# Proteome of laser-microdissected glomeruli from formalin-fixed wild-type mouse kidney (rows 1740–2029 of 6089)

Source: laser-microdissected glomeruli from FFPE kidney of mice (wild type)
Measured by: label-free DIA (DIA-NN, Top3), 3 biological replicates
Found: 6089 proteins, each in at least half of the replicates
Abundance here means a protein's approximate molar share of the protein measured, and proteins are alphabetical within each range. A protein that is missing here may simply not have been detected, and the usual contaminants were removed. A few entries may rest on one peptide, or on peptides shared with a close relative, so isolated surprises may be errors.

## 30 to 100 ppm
Aarsd1
Abcd3
Abce1
Acaca
Acsf3
Acyp1
Ada
Adh1
Adhfe1
Agfg2/Agfg1
Akr1e2
Angptl2
Ap2m1
Arfgap2
Arhgef2
Arhgef7
Arl3
Arpc5
Asap2
Aspdh
Atp13a1
Bag1
Bag3
Bcap31
Bckdk
Bclaf1
Birc6
Blmh
Bst2
C2cd2l
Cab39l/Cab39
Capn1
Cars2
Casp3
Cavin3
Ccar2
Ccdc9
Ccdc93
Cd300lg
Cdc73
Cdhr5
Chd4
Chp1
Chpt1
Cirbp
Ckm
Clu
Cmc2
Cmtr1
Cobll1
Cog5
Col12a1
Copg2
Cops8
Copz1
Crocc
Csad
Dap
Ddt
Ddx21
Dglucy
Dhdh
Dhodh
Dhrs4
Diaph1
Dnaaf10
Dnaja1
Dnajc3
Dnm1l
Dnmt3a
Dock6
Dst
Dtnb/Dtna
Dynlrb1
Ecm1
Eftud2
Egf
Eif2s2
Eif2s3y/Eif2s3x
Eif3k
Eif4g3
Elmo2
Emc10
Emc4
Endod1
Eng
Epha7/Ephb2
Eps8
Erc1
Ero1a
Fam241b
Fasn
Fbxo6
Fcho2
Fdxr
Flot1
Fyttd1
Galns
Gmps
Gna11
Gnao1
Gnl1
Gpsm3
Gucy1b1
Haao
Hdac6
Hdhd3
Hdhd5
Hectd3
Hexim1
Homer3
Hsd3b4
Hykk
Igbp1
Ildr2
Inpp4a
Irf2bp2
Irf2bpl
Itga5
Itgav
Itsn1
Kars1
Lactb
Lamtor1
Lars1
Lars2
Ldlrap1
Letm1
Luc7l3
Lyplal1
Man2b1
Mapk14
Marveld1
Mbd2
Mcm6
Mob1a/Mob1b
Mpdu1
Mri1
Mrpl38
Mtcl1
Mycbp
N4bp3
Nab2/Nab1
Napg
Ncam1
Ncbp1
Ndufa6
Ndufab1
Ndufs7
Ndufv3
Necap2
Nif3l1
Nipbl
Nit1
Nmt1
Nop58
Npnt
Nr3c1
Nudt3
Ogfod3
Optn
Pald1
Palmd
Pals2
Patj
Pcna
Pde4dip
Pdxdc1
Pex6
Pfas
Pfdn2
Pfn2
Pggt1b
Pgrmc2
Phactr4
Phf2
Plaa
Plat
Plin3
Plod2
Poglut1
Polr2m
Ppif
Ppm1g
Ppp1r12c
Ppp1r9b
Ppp6r1
Ppp6r3
Praf2
Prkaa1
Prkacb/Prkaca
Prkar2a
Prkca
Prmt1
Prpf40a
Prpf6
Psap
Psip1
Psmd5
Psmd6
Psme2
Ptk2
Ptpa
Ptpn14
Ptprj
Rab4a
Rab6b
Rad21l1/Rad21
Ralbp1
Reps1
Rhoq
Rilpl1
Ripor1
Rpl10a
Rps27/Rps27l
Sart1
Sart3
Scarf2
Scrn1
Sdr39u1
Serpinb6
Serpinc1
Sfxn3
Sh3bp4
Sh3pxd2b
Shmt1
Sike1
Sirpa
Skt
Slc12a9
Slc13a3
Slc25a10
Slfn5
Slirp
Smarcd2
Smtn
Snrnp40
Snrpb
Snrpb2
Snta1
Snx17
Sparc
Spart
Spta1
Srp68
Stard10
Stat3
Ston1
Stx4
Stxbp1
Stxbp2
Sumo1
Supt5h
Swap70
Tars2
Tbc1d10a
Tcea1
Tcn2
Timm13
Timm44
Timm8a1
Tm4sf1
Tm9sf2
Tm9sf4
Tmem126a
Tradd
Trappc3
Txndc12
U2af2
Uba6
Ubap2l
Ube3a
Ublcp1
Ugdh
Uggt1
Usp39
Usp47
Vac14
Vamp8
Vnn1
Vps25
Vps45
Wars1
Wbp2
Wdr7
Xpo7
Ybx3
Yes1
Zfp36l1
Zfr